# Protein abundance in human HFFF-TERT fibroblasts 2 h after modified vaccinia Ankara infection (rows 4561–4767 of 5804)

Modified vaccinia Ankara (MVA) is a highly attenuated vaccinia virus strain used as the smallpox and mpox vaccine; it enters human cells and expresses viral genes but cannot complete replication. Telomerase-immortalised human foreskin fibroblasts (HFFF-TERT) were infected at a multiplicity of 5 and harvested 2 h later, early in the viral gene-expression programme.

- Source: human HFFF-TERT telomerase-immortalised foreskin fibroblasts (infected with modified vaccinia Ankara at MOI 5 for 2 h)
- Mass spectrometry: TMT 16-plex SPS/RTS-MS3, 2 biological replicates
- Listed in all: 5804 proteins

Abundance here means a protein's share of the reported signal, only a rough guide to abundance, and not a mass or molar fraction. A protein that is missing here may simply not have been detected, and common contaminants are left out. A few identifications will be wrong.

- ELP5 (Elongator complex protein 5) [Q8TE02]	23 ppm
- GMPR (GMP reductase 1) [P36959]	23 ppm
- VAMP3 (Vesicle-associated membrane protein 3) [Q15836]	23 ppm
- RIOK1 (Serine/threonine-protein kinase RIO1) [Q9BRS2]	23 ppm
- CHD5 (Chromodomain-helicase-DNA-binding protein 5) [Q8TDI0]	23 ppm
- POLR3E (DNA-directed RNA polymerase III subunit RPC5) [Q9NVU0]	22 ppm
- PIH1D1 (PIH1 domain-containing protein 1) [Q9NWS0]	22 ppm
- LIMCH1 (LIM and calponin homology domains-containing protein 1) [Q9UPQ0]	22 ppm
- CEP41 (Centrosomal protein of 41 kDa) [Q9BYV8]	22 ppm
- UTP25 (U3 small nucleolar RNA-associated protein 25 homolog) [Q68CQ4]	22 ppm
- USP19 (Ubiquitin carboxyl-terminal hydrolase 19) [O94966]	22 ppm
- VAMP5 (Vesicle-associated membrane protein 5) [O95183]	22 ppm
- MAD2L1BP (MAD2L1-binding protein) [Q15013]	22 ppm
- BLOC1S4 (Biogenesis of lysosome-related organelles complex 1 subunit 4) [Q9NUP1]	22 ppm
- ITPK1 (Inositol-tetrakisphosphate 1-kinase) [Q13572]	22 ppm
- PPP2R5C (Serine/threonine-protein phosphatase 2A 56 kDa regulatory subunit gamma isoform) [Q13362]	22 ppm
- OPG142 (Core protein OPG142) [P68717] from Vaccinia virus	22 ppm
- FBXO7 (F-box only protein 7) [Q9Y3I1]	22 ppm
- MAP4K3 (Mitogen-activated protein kinase kinase kinase kinase 3) [Q8IVH8]	22 ppm
- HLA-B (HLA class I histocompatibility antigen, B alpha chain) [P01889]	22 ppm
- BSDC1 (BSD domain-containing protein 1) [Q9NW68]	22 ppm
- EP400 (E1A-binding protein p400) [Q96L91]	22 ppm
- NOP16 (Nucleolar protein 16) [Q9Y3C1]	22 ppm
- CAMLG (Guided entry of tail-anchored proteins factor CAMLG) [P49069]	22 ppm
- OSBPL11 (Oxysterol-binding protein-related protein 11) [Q9BXB4]	22 ppm
- CPSF4 (Cleavage and polyadenylation specificity factor subunit 4) [O95639]	22 ppm
- CAPN7 (Calpain-7) [Q9Y6W3]	22 ppm
- ACTR1B (Beta-centractin) [P42025]	22 ppm
- CDC40 (Pre-mRNA-processing factor 17) [O60508]	22 ppm
- NDUFAF1 (Complex I intermediate-associated protein 30, mitochondrial) [Q9Y375]	22 ppm
- TARBP2 (RISC-loading complex subunit TARBP2) [Q15633]	22 ppm
- DPH5 (Diphthine methyl ester synthase) [Q9H2P9]	22 ppm
- NISCH (Nischarin) [Q9Y2I1]	22 ppm
- NFRKB (Nuclear factor related to kappa-B-binding protein) [Q6P4R8]	22 ppm
- PEX3 (Peroxisomal biogenesis factor 3) [P56589]	22 ppm
- TMEM209 (Transmembrane protein 209) [Q96SK2]	22 ppm
- SYNPO2 (Synaptopodin-2) [Q9UMS6]	22 ppm
- AXIN1 (Axin-1) [O15169]	22 ppm
- SECISBP2L (Selenocysteine insertion sequence-binding protein 2-like) [Q93073]	22 ppm
- NID1 (Nidogen-1) [P14543]	22 ppm
- SNRPD1 (Small nuclear ribonucleoprotein Sm D1) [P62314]	22 ppm
- RAB11FIP1 (Rab11 family-interacting protein 1) [Q6WKZ4]	22 ppm
- CLCC1 (Chloride channel CLIC-like protein 1) [Q96S66]	22 ppm
- BTN2A1 (Butyrophilin subfamily 2 member A1) [Q7KYR7]	22 ppm
- CNNM2 (Metal transporter CNNM2) [Q9H8M5]	22 ppm
- TEX30 (Testis-expressed protein 30) [Q5JUR7]	22 ppm
- COMMD6 (COMM domain-containing protein 6) [Q7Z4G1]	22 ppm
- HIRA (Protein HIRA) [P54198]	22 ppm
- RBM33 (RNA-binding protein 33) [Q96EV2]	22 ppm
- EXOG (Nuclease EXOG, mitochondrial) [Q9Y2C4]	22 ppm
- IL18 (Interleukin-18) [Q14116]	22 ppm
- DMAP1 (DNA methyltransferase 1-associated protein 1) [Q9NPF5]	22 ppm
- RBL1 (Retinoblastoma-like protein 1) [P28749]	22 ppm
- APPL1 (DCC-interacting protein 13-alpha) [Q9UKG1]	22 ppm
- DHX33 (ATP-dependent RNA helicase DHX33) [Q9H6R0]	22 ppm
- SLC12A9 (Solute carrier family 12 member 9) [Q9BXP2]	22 ppm
- STRIP2 (Striatin-interacting protein 2) [Q9ULQ0]	21 ppm
- NSRP1 (Nuclear speckle splicing regulatory protein 1) [Q9H0G5]	21 ppm
- IFT20 (Intraflagellar transport protein 20 homolog) [Q8IY31]	21 ppm
- GPAT4 (Glycerol-3-phosphate acyltransferase 4) [Q86UL3]	21 ppm
- CAAP1 (Caspase activity and apoptosis inhibitor 1) [Q9H8G2]	21 ppm
- ADIRF (Adipogenesis regulatory factor) [Q15847]	21 ppm
- CCNB2 (G2/mitotic-specific cyclin-B2) [O95067]	21 ppm
- RAD18 (E3 ubiquitin-protein ligase RAD18) [Q9NS91]	21 ppm
- HACL1 (2-hydroxyacyl-CoA lyase 1) [Q9UJ83]	21 ppm
- TERF2IP (Telomeric repeat-binding factor 2-interacting protein 1) [Q9NYB0]	21 ppm
- RELB (Transcription factor RelB) [Q01201]	21 ppm
- CHD8 (Chromodomain-helicase-DNA-binding protein 8) [Q9HCK8]	21 ppm
- CKS1B (Cyclin-dependent kinases regulatory subunit 1) [P61024]	21 ppm
- TSPYL1 (Testis-specific Y-encoded-like protein 1) [Q9H0U9]	21 ppm
- MRPS28 (Small ribosomal subunit protein bS1m) [Q9Y2Q9]	21 ppm
- CLN5 (Bis(monoacylglycero)phosphate synthase CLN5) [O75503]	21 ppm
- EPHA4 (Ephrin type-A receptor 4) [P54764]	21 ppm
- UVRAG (UV radiation resistance-associated gene protein) [Q9P2Y5]	21 ppm
- DNAJB6 (DnaJ homolog subfamily B member 6) [O75190]	21 ppm
- PIGO (GPI ethanolamine phosphate transferase 3, catalytic subunit) [Q8TEQ8]	21 ppm
- NANP (N-acylneuraminate-9-phosphatase) [Q8TBE9]	21 ppm
- NELFCD (Negative elongation factor C/D) [Q8IXH7]	21 ppm
- RTN2 (Reticulon-2) [O75298]	21 ppm
- TARS3 (Threonine--tRNA ligase 2, cytoplasmic) [A2RTX5]	21 ppm
- NDUFAF7 (Protein arginine methyltransferase NDUFAF7, mitochondrial) [Q7L592]	21 ppm
- SYNJ2BP (Synaptojanin-2-binding protein) [P57105]	21 ppm
- DNAJC1 (DnaJ homolog subfamily C member 1) [Q96KC8]	21 ppm
- OTULIN (Ubiquitin thioesterase otulin) [Q96BN8]	21 ppm
- PQBP1 (Polyglutamine-binding protein 1) [O60828]	21 ppm
- C2CD5 (C2 domain-containing protein 5) [Q86YS7]	21 ppm
- ZNF512B (Zinc finger protein 512B) [Q96KM6]	21 ppm
- SMYD5 (Protein-lysine N-trimethyltransferase SMYD5) [Q6GMV2]	21 ppm
- BRD8 (Bromodomain-containing protein 8) [Q9H0E9]	21 ppm
- CCDC102A (Coiled-coil domain-containing protein 102A) [Q96A19]	21 ppm
- BRAP (BRCA1-associated protein) [Q7Z569]	21 ppm
- MOB3A (MOB kinase activator 3A) [Q96BX8]	21 ppm
- SLC44A1 (Choline transporter-like protein 1) [Q8WWI5]	21 ppm
- SH3RF1 (E3 ubiquitin-protein ligase SH3RF1) [Q7Z6J0]	21 ppm
- ECT2 (Protein ECT2) [Q9H8V3]	21 ppm
- NLE1 (Notchless protein homolog 1) [Q9NVX2]	21 ppm
- PDE4DIP (Myomegalin) [Q5VU43]	21 ppm
- SEH1L (Nucleoporin SEH1) [Q96EE3]	21 ppm
- KCMF1 (E3 ubiquitin-protein ligase KCMF1) [Q9P0J7]	21 ppm
- SRCAP (Helicase SRCAP) [Q6ZRS2]	21 ppm
- LIN7C (Protein lin-7 homolog C) [Q9NUP9]	21 ppm
- MSRB3 (Methionine-R-sulfoxide reductase B3) [Q8IXL7]	21 ppm
- TUSC3 (Dolichyl-diphosphooligosaccharide--protein glycosyltransferase subunit TUSC3) [Q13454]	21 ppm
- ERCC4 (DNA repair endonuclease XPF) [Q92889]	21 ppm
- EOGT (EGF domain-specific O-linked N-acetylglucosamine transferase) [Q5NDL2]	21 ppm
- CEP290 (Centrosomal protein of 290 kDa) [O15078]	21 ppm
- HDAC5 (Histone deacetylase 5) [Q9UQL6]	21 ppm
- MACIR (Macrophage immunometabolism regulator) [Q96GV9]	21 ppm
- SH3BP5L (SH3 domain-binding protein 5-like) [Q7L8J4]	21 ppm
- TSC22D4 (TSC22 domain family protein 4) [Q9Y3Q8]	21 ppm
- CDC25C (M-phase inducer phosphatase 3) [P30307]	21 ppm
- NUDT16 (U8 snoRNA-decapping enzyme) [Q96DE0]	21 ppm
- KNSTRN (Small kinetochore-associated protein) [Q9Y448]	21 ppm
- ZFHX3 (Zinc finger homeobox protein 3) [Q15911]	21 ppm
- FBXO4 (F-box only protein 4) [Q9UKT5]	21 ppm
- ABLIM3 (Actin-binding LIM protein 3) [O94929]	21 ppm
- TMEM70 (Transmembrane protein 70, mitochondrial) [Q9BUB7]	21 ppm
- PSME3IP1 (PSME3-interacting protein) [Q9GZU8]	21 ppm
- RAPGEF1 (Rap guanine nucleotide exchange factor 1) [Q13905]	20 ppm
- RABAC1 (Prenylated Rab acceptor protein 1) [Q9UI14]	20 ppm
- CELF2 (CUGBP Elav-like family member 2) [O95319]	20 ppm
- GINS2 (DNA replication complex GINS protein PSF2) [Q9Y248]	20 ppm
- MECR (Enoyl-[acyl-carrier-protein] reductase, mitochondrial) [Q9BV79]	20 ppm
- SAMD9L (Sterile alpha motif domain-containing protein 9-like) [Q8IVG5]	20 ppm
- LSM5 (U6 snRNA-associated Sm-like protein LSm5) [Q9Y4Y9]	20 ppm
- SBF2 (Myotubularin-related protein 13) [Q86WG5]	20 ppm
- ITGB3 (Integrin beta-3) [P05106]	20 ppm
- TNFRSF12A (Tumor necrosis factor receptor superfamily member 12A) [Q9NP84]	20 ppm
- UBQLN4 (Ubiquilin-4) [Q9NRR5]	20 ppm
- DNAAF10 (Dynein axonemal assembly factor 10) [Q96MX6]	20 ppm
- CCDC9 (Coiled-coil domain-containing protein 9) [Q9Y3X0]	20 ppm
- COX19 (Cytochrome c oxidase assembly protein COX19) [Q49B96]	20 ppm
- HEMK2 (Methyltransferase HEMK2) [Q9Y5N5]	20 ppm
- GTF2H1 (General transcription factor IIH subunit 1) [P32780]	20 ppm
- MARCHF5 (E3 ubiquitin-protein ligase MARCHF5) [Q9NX47]	20 ppm
- MMP2 (72 kDa type IV collagenase) [P08253]	20 ppm
- EPC1 (Enhancer of polycomb homolog 1) [Q9H2F5]	20 ppm
- ZC3HAV1L (Zinc finger CCCH-type antiviral protein 1-like) [Q96H79]	20 ppm
- PISD (Phosphatidylserine decarboxylase proenzyme, mitochondrial) [Q9UG56]	20 ppm
- INTS11 (Integrator complex subunit 11) [Q5TA45]	20 ppm
- PPFIA2 (Liprin-alpha-2) [O75334]	20 ppm
- CISD3 (CDGSH iron-sulfur domain-containing protein 3, mitochondrial) [P0C7P0]	20 ppm
- MTRR (Methionine synthase reductase) [Q9UBK8]	20 ppm
- MBOAT1 (Membrane-bound glycerophospholipid O-acyltransferase 1) [Q6ZNC8]	20 ppm
- MAPRE2 (Microtubule-associated protein RP/EB family member 2) [Q15555]	20 ppm
- ZHX3 (Zinc fingers and homeoboxes protein 3) [Q9H4I2]	20 ppm
- CAVIN2 (Caveolae-associated protein 2) [O95810]	20 ppm
- HCFC2 (Host cell factor 2) [Q9Y5Z7]	20 ppm
- ARHGAP21 (Rho GTPase-activating protein 21) [Q5T5U3]	20 ppm
- NUP42 (Nucleoporin NUP42) [O15504]	20 ppm
- HELZ2 (3'-5' exoribonuclease HELZ2) [Q9BYK8]	20 ppm
- DNAJB14 (DnaJ homolog subfamily B member 14) [Q8TBM8]	20 ppm
- DYRK1A (Dual specificity tyrosine-phosphorylation-regulated kinase 1A) [Q13627]	20 ppm
- CCDC86 (Coiled-coil domain-containing protein 86) [Q9H6F5]	20 ppm
- ZCCHC24 (Zinc finger CCHC domain-containing protein 24) [Q8N2G6]	20 ppm
- SAMD4A (Protein Smaug homolog 1) [Q9UPU9]	20 ppm
- SNUPN (Snurportin-1) [O95149]	20 ppm
- PPP2R2B (Serine/threonine-protein phosphatase 2A 55 kDa regulatory subunit B beta isoform) [Q00005]	20 ppm
- IQSEC1 (IQ motif and SEC7 domain-containing protein 1) [Q6DN90]	20 ppm
- ANAPC1 (Anaphase-promoting complex subunit 1) [Q9H1A4]	20 ppm
- CDH6 (Cadherin-6) [P55285]	20 ppm
- MPHOSPH8 (M-phase phosphoprotein 8) [Q99549]	20 ppm
- BST1 (ADP-ribosyl cyclase/cyclic ADP-ribose hydrolase 2) [Q10588]	20 ppm
- CSTF1 (Cleavage stimulation factor subunit 1) [Q05048]	20 ppm
- LDLRAP1 (Low density lipoprotein receptor adapter protein 1) [Q5SW96]	20 ppm
- ANKRD28 (Serine/threonine-protein phosphatase 6 regulatory ankyrin repeat subunit A) [O15084]	20 ppm
- DMXL2 (DmX-like protein 2) [Q8TDJ6]	20 ppm
- CARD19 (Caspase recruitment domain-containing protein 19) [Q96LW7]	20 ppm
- SHROOM3 (Protein Shroom3) [Q8TF72]	20 ppm
- ELP4 (Elongator complex protein 4) [Q96EB1]	20 ppm
- ARL6IP4 (ADP-ribosylation factor-like protein 6-interacting protein 4) [Q66PJ3]	20 ppm
- NFIC (Nuclear factor 1 C-type) [P08651]	20 ppm
- DSTYK (Dual serine/threonine and tyrosine protein kinase) [Q6XUX3]	19 ppm
- ARL6 (ADP-ribosylation factor-like protein 6) [Q9H0F7]	19 ppm
- KNL1 (Outer kinetochore KNL1 complex subunit KNL1) [Q8NG31]	19 ppm
- ASS1 (Argininosuccinate synthase) [P00966]	19 ppm
- DOHH (Deoxyhypusine hydroxylase) [Q9BU89]	19 ppm
- ZNF706 (Zinc finger protein 706) [Q9Y5V0]	19 ppm
- MAPKAP1 (Target of rapamycin complex 2 subunit MAPKAP1) [Q9BPZ7]	19 ppm
- CHCHD2P9 (Putative coiled-coil-helix-coiled-coil-helix domain-containing protein CHCHD2P9, mitochondrial) [Q5T1J5]	19 ppm
- USP40 (Ubiquitin carboxyl-terminal hydrolase 40) [Q9NVE5]	19 ppm
- COQ7 (NADPH-dependent 3-demethoxyubiquinone 3-hydroxylase, mitochondrial) [Q99807]	19 ppm
- HELLS (Lymphoid-specific helicase) [Q9NRZ9]	19 ppm
- PRRC2B (Protein PRRC2B) [Q5JSZ5]	19 ppm
- SUZ12 (Polycomb protein SUZ12) [Q15022]	19 ppm
- YARS2 (Tyrosine--tRNA ligase, mitochondrial) [Q9Y2Z4]	19 ppm
- KRI1 (Protein KRI1 homolog) [Q8N9T8]	19 ppm
- CNTNAP1 (Contactin-associated protein 1) [P78357]	19 ppm
- ANAPC2 (Anaphase-promoting complex subunit 2) [Q9UJX6]	19 ppm
- NUFIP1 (FMR1-interacting protein NUFIP1) [Q9UHK0]	19 ppm
- AAAS (Aladin) [Q9NRG9]	19 ppm
- PLEKHG3 (Pleckstrin homology domain-containing family G member 3) [A1L390]	19 ppm
- PIP5K1A (Phosphatidylinositol 4-phosphate 5-kinase type-1 alpha) [Q99755]	19 ppm
- INTS14 (Integrator complex subunit 14) [Q96SY0]	19 ppm
- TCF20 (Transcription factor 20) [Q9UGU0]	19 ppm
- UBQLN1 (Ubiquilin-1) [Q9UMX0]	19 ppm
- STXBP4 (Syntaxin-binding protein 4) [Q6ZWJ1]	19 ppm
- SDE2 (Splicing regulator SDE2) [Q6IQ49]	19 ppm
- NECTIN3 (Nectin-3) [Q9NQS3]	19 ppm
- ZNF521 (Zinc finger protein 521) [Q96K83]	19 ppm
- TMEM62 (Transmembrane protein 62) [Q0P6H9]	19 ppm
- CEP350 (Centrosome-associated protein 350) [Q5VT06]	19 ppm
- NDUFB5 (NADH dehydrogenase [ubiquinone] 1 beta subcomplex subunit 5, mitochondrial) [O43674]	19 ppm
- INPP5K (Inositol polyphosphate 5-phosphatase K) [Q9BT40]	19 ppm
- SEPTIN6 (Septin-6) [Q14141]	19 ppm
- BCAS3 (BCAS3 microtubule associated cell migration factor) [Q9H6U6]	19 ppm
- TRHDE (Thyrotropin-releasing hormone-degrading ectoenzyme) [Q9UKU6]	19 ppm